Title: Ataxin-1 (ATXN1), Homo sapiens [P54253]

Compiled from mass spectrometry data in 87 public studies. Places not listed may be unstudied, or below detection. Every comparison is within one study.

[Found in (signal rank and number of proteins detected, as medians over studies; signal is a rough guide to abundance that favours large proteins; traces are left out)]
valve interstitial cells; #2900 of 7600 (1 study)
mesenchymal stem cells; #2600 of 5400 (2 studies, 1700 to 3600)
OPM-2 cells; #3300 of 8100 (1 study)
HFFF-TERT fibroblasts (Homo sapiens with Human betaherpesvirus 5); #3400 of 7800 (1 study)
mesangial cells; #3200 of 6800 (1 study)
SK-N-BE(2) cells; #3500 of 7600 (1 study)
iPSC-derived retinal pigment epithelium; #3600 of 7600 (1 study)
left ventricle; #2700 of 4000 (2 studies, 2600 to 2700)
LP-1 cells; #3800 of 8100 (1 study)
DAOY cells; #3700 of 7000 (1 study)
HFFF2 cells; #3800 of 6700 (1 study)
MDA-MB-468 cells; #4900 of 11000 (1 study)
T cells; #3500 of 5400 (1 study)
MCF-7 cells; #4200 of 7400 (5 studies, 2500 to 5300)
HFFF-TERT fibroblasts; #4000 of 6900 (2 studies, 3400 to 4600)
HFFF-TERT fibroblasts (Homo sapiens with Vaccinia virus); #4100 of 6900 (2 studies, 3600 to 4600)
BT-20 cells; #4500 of 8100 (1 study)
head and neck squamous cell carcinoma tumor; #4900 of 9200 (1 study)
NCI-H929 cells; #4800 of 8500 (1 study)
MM.1S cells; #4800 of 8300 (1 study)
iPSC-derived microglia; #4300 of 6500 (1 study)
MDA-MB-231 cells; #5300 of 9300 (2 studies, 4800 to 5800)
melanoma cells; #4700 of 7400 (1 study)
MCF7 and T47D cells; #4700 of 7400 (1 study)
U2OS cells; #5200 of 8700 (1 study)
HFFF2 cells (Homo sapiens with Human betaherpesvirus 5); #4600 of 6800 (1 study)
MFM223 and MDA-MB-231 cells; #4700 of 6900 (1 study)
CD34+ hematopoietic stem/progenitor cells; #4800 of 7000 (1 study)
SW480 cells; #5100 of 8000 (2 studies, 4300 to 5900)
kidney tubular epithelial cells; #5500 of 9200 (1 study)
A549 cells; #4800 of 6900 (1 study)
dermal fibroblasts; #5000 of 7500 (2 studies, 4200 to 5800)
articular chondrocytes; #4900 of 7200 (1 study)
mammary xenograft tumor (Homo sapiens with Mus musculus); #5300 of 8100 (1 study)
fibroblasts; #5100 of 7300 (1 study)
fibroblasts (Homo sapiens with Murine respirovirus); #5100 of 7300 (1 study)
HEK293 cells; #5600 of 8700 (1 study)
JJN-3 cells; #5700 of 8400 (1 study)
PC-3 cells; #6000 of 9000 (1 study)
SK-MEL-28 cells; #6600 of 11000 (1 study)
1321N1 cells; #6900 of 11000 (1 study)
Huh7 cells; #7100 of 10000 (2 studies, 6600 to 7600)
HCT116 cells; #7400 of 11000 (1 study)
LS180 cells; #7500 of 11000 (1 study)

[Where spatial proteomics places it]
nucleus; NCI-H1568 cells, NCI-H1975 cells, NCI-H2009 cells, NCI-H727 cells, SGBS preadipocytes
nucleosol; HCC827 cells, MCF7 cells, NCI-H322 cells

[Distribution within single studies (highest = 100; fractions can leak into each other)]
autonomic ganglia cancer cell lines 100, thyroid cancer cells 80, central nervous system cancer cell lines 75, stomach cancer cell lines 70, down to haematopoietic and lymphoid cancer cell lines 26
MCF7 cells 100, HCC70 cells 88, HCC1954 cells 65, SK-BR-3 cells 62, down to HCC1187 cells 36
HCC1419 cells 100, BT-20 cells 81, MCF7 cells 69, HCC1143 cells 59, down to CAL-51 cells 30
MDA-MB-468 cells 100, MDA-MB-453 cells 90, SUM185PE cells 88, MDA-MB-231 cells 65, down to BT-549 cells 55
TALL-104 cells 100, CCRF-SB cells 99, COG-LL-356h cells 80, BE-13 cells 52, down to DND-41 cells 10

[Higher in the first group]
gemcitabine plus JNK-IN-8 vs gemcitabine alone, in human A375 melanoma cells: 1.7-fold (n=3)
V5-ATXN1 expression vs V5-EGFP expression, both after IFNα, in human A549 cells expressing doxycycline-induced V5-tagged proteins: quantified only in ATXN1 IFN (n=3)
osteogenic induction for 14 days vs growth medium (day 0), mock control cells, in human ASC/TERT1 adipose-derived mesenchymal stem cells carrying an empty vector: 2.1-fold (n=3)
osteogenic induction for 14 days vs growth medium (day 0), control shRNA cells, in human ASC/TERT1 adipose-derived mesenchymal stem cells carrying a control shRNA vector: 1.6-fold (n=3)
SARS-CoV-2 infection vs mock, in primary human brain astrocytes cultured from healthy cortical tissue: 1.4-fold (n=3)
EBV infection (2 days) vs uninfected, in primary B cells isolated from human peripheral blood and cultured: 2.1-fold (n=3)
EBV infection (4 days) vs uninfected, in primary B cells isolated from human peripheral blood and cultured: 2.3-fold (n=3)
EBV infection (7 days) vs uninfected, in primary B cells isolated from human peripheral blood and cultured: 2.8-fold (n=3)
EBV infection (14 days) vs uninfected, in primary B cells isolated from human peripheral blood and cultured: 3.6-fold (n=3)
EBV infection (28 days) vs uninfected, in primary B cells isolated from human peripheral blood and cultured: 4.5-fold (n=3)
SARS-CoV infection vs mock, both vehicle-treated, in primary normal human bronchial epithelial cells (NHBE) grown in culture: quantified only in SARS-CoV vehicle (n=6)
FBL knockdown vs scrambled control, 96 h, in cultured human cells: 1.5-fold (n=3)
LIN28B siRNA vs non-targeting control siRNA, in human Daoy medulloblastoma cells: 2.1-fold (n=3)
YRDC knockdown vs control knockdown, both in high threonine medium, in human GSC456 glioblastoma stem cells: 1.5-fold (n=4)
replicative senescent vs proliferative, both ATP-supplemented, in NP-40-soluble fraction of human IMR90 lung fibroblasts: 2.6-fold (n=4)
day 60 vs day 5 of maturation, cTnC D65A mutant, in human iPSC-derived cardiomyocytes: quantified only in D65A day 60 flat (n=3)
iPSC-derived endothelial cells (day 21) vs undifferentiated iPSCs, in human iPSC-derived endothelial cells vs human induced pluripotent stem cells: quantified only in iEC (n=3)
passage 0 vs day 17 of differentiation, in human induced pluripotent stem cells differentiated into keratinocytes in culture: 2.3-fold (n=5)
erdafitinib-resistant vs parental, in human JMSU1 bladder cancer cells: 1.7-fold (n=3)
compound T (48 h) vs DMSO, in human LNCaP cells: 6.2-fold (n=3)
TGF-β1 vs untreated, in human LX-2 hepatic stellate cell line lysates: 1.6-fold (n=6)
IFN-γ (48 h) vs no IFN-γ, both with PTP4A1 siRNA, in human NCI-H1944 lung adenocarcinoma cells: 1.4-fold (n=3)
RMC-7977 (168 h) vs DMSO, in human PANC-1 pancreatic cancer cells: 1.6-fold (n=3)
compound T (48 h) vs DMSO, in human PC3 cells: 2.1-fold (n=3)
β-boswellic acid (50 µM, 48 h) vs untreated, in human PC-3 prostate cancer cells: 1.6-fold (n=3)
10 µM TBBPA vs DMSO (8 days), in in vitro differentiated human SGBS adipocytes: 1.5-fold (n=4)
differentiation for 10 days vs undifferentiated, wild type, in human SH-SY5Y neuroblastoma cells: 2-fold (n=3)
10-fold excess cysteine vs complete medium (24 h), in human SKBR3 cells: 1.6-fold (n=3)
temozolomide for 6 days vs untreated, in human U251 glioblastoma cells under continuous temozolomide treatment: 1.7-fold (n=5)

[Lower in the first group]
adrenocortical tumour vs normal adrenal tissue, in adrenal gland tissue from children: 1.5-fold (n=32)
HCMV infection (72 h) vs mock, in wild-type cells, in human HFF-1 foreskin fibroblasts: quantified only in WT mock 72h (n=4)
Torin2 (24 h) vs DMSO, in human HMC3 microglial cells: 1.9-fold (n=3)
iPSC 201B7 vs parental dermal fibroblasts, in human induced pluripotent stem cells 201B7 vs human dermal fibroblasts HDF1388 in culture: quantified only in Fibroblasts (n=3)

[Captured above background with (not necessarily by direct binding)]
V5-ATXN1 pull-down vs V5-EGFP pull-down, both after IFNα, in anti-V5 pull-downs from human A549 cells expressing doxycycline-induced V5-tagged proteins: quantified only in ATXN1 IFN (n=2)
PLK1-3HA pull-down vs control pull-down, in anti-HA pull-downs from human cultured cells arrested in mitosis with nocodazole and treated with BI-2536: quantified only in PLK1-3HA (n=6)
MAFG miniTurbo pull-down (DMSO) vs NLS-miniTurbo control, in streptavidin pull-downs of biotinylated proteins from human HEK293T cells expressing miniTurbo fusions: 17-fold (n=2)
ZNF746 miniTurbo pull-down (DMSO) vs NLS-miniTurbo control, in streptavidin pull-downs of biotinylated proteins from human HEK293T cells expressing miniTurbo fusions: quantified only in ZNF746 DMSO (n=3)
IRF9-TurboID vs TurboID-GFP, both with IFN-α2 for 20 min, in streptavidin pull-downs of biotinylated proteins from human MRC-5/hTERT lung fibroblasts expressing TurboID fusions: quantified only in IRF9 20 min (n=3)
IRF9-TurboID vs TurboID-GFP, both with IFN-α2 for 120 min, in streptavidin pull-downs of biotinylated proteins from human MRC-5/hTERT lung fibroblasts expressing TurboID fusions: quantified only in IRF9 120 min (n=3)
myc-BirA*-TLE1 proximity labelling vs myc-BirA* alone, in streptavidin pull-downs from human U2OS cells expressing myc-BirA* constructs: quantified only in TLE1 bait (n=2)
myc-BirA*-TLE3 proximity labelling vs myc-BirA* alone, in streptavidin pull-downs from human U2OS cells expressing myc-BirA* constructs: quantified only in TLE3 bait (n=2)
TurboID-Δ133p53β pull-down vs TurboID alone, in streptavidin pull-downs from human U2OS Flp-In T-REx cells expressing TurboID fusions, induced with tetracycline for 24 h: 2-fold (n=3)

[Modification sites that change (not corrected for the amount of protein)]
K765 acetylation (P54253): KANSL2 knockout vs wild type, in human JJN3 multiple myeloma cells: 1.5-fold higher (n=4)
S238 phosphorylation (P54253): CT45 siRNA vs control siRNA, untreated, in human 59M ovarian cancer cells: 3.1-fold lower (n=4)
S238 phosphorylation (P54253): CT45 siRNA vs control siRNA, carboplatin, in human 59M ovarian cancer cells: 1.9-fold lower (n=4)
S238 phosphorylation (P54253): monkeypox virus infection (24 h) vs mock, in human foreskin fibroblast HFF-1 cells: 1.6-fold lower (n=5)
S238 phosphorylation (P54253): differentiated adipocytes (solvent) vs preadipocytes, in differentiated human SGBS adipocytes at day 12 vs human SGBS preadipocytes: quantified only in preadipocytes (n=4)
S238 phosphorylation (P54253): 10 µM ALGERNON (72 h) vs untreated, in human U251 glioblastoma cells: 1.9-fold lower (n=4)
S253 phosphorylation (P54253): CT45 siRNA vs control siRNA, untreated, in human 59M ovarian cancer cells: 2.6-fold lower (n=4)
S406 phosphorylation (P54253): cisplatin for 24 h vs untreated, V5-CT45 cells, in human OVCAR5 ovarian cancer cells: quantified only in CT45 untreated (n=4)
S406 phosphorylation (P54253): DYRK1B-SFB overexpression (doxycycline, 36 h) vs DYRK1B control line, in human RPE1 epithelial cells: 2-fold higher (n=2)
S406 phosphorylation (P54253): DYRK1A(WT)-SFB overexpression vs parental, in human RPE-1 retinal pigment epithelial cells: 2.5-fold higher (n=4)
S406 phosphorylation (P54253): kinase-dead DYRK1A(K188R)-SFB vs wild-type DYRK1A-SFB overexpression, in human RPE-1 retinal pigment epithelial cells: 2.5-fold lower (n=4)
S406 phosphorylation (P54253): SCF (30 min) vs untreated, in human skin-derived mast cells cultured from skin: 2-fold lower (n=3)
S406 phosphorylation (P54253): SCF (30 min) vs untreated, in human skin-derived mast cells cultured from foreskin tissue: 2-fold lower (n=3)
S775 phosphorylation (P54253): 2 µM rosiglitazone vs solvent control, in differentiated human SGBS adipocytes at day 12: 2.1-fold lower (n=4)
S775 phosphorylation (P54253): differentiated adipocytes (solvent) vs preadipocytes, in differentiated human SGBS adipocytes at day 12 vs human SGBS preadipocytes: 2.8-fold higher (n=4)
S88 phosphorylation (P54253): kinase-dead DYRK1A(K188R)-SFB vs wild-type DYRK1A-SFB overexpression, in human RPE-1 retinal pigment epithelial cells: 1.4-fold higher (n=4)
T390 phosphorylation (P54253): 10% serum (10 min) vs untreated, in human DLD-1 cells: 1.9-fold lower (n=4)